**Arabidopsis thaliana F1P2.140 Alpha/beta-Hydrolases superfamily protein**

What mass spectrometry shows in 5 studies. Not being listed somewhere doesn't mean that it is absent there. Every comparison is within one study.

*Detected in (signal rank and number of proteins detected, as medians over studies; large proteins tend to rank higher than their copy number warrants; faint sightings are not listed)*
- seed | #2800 of 7800 (1 study)
- seedling | #4200 of 6800 (1 study)
- whole plant | #5500 of 10000 (1 study)

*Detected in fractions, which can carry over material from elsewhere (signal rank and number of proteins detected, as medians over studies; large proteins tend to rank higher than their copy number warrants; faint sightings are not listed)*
- cell suspension culture, soluble fraction | #1700 of 6000 (1 study)

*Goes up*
- var1-1 mutant vs wild type, under cold stress at 12 °C [whole Arabidopsis thaliana plants]: 2.8-fold (n=3)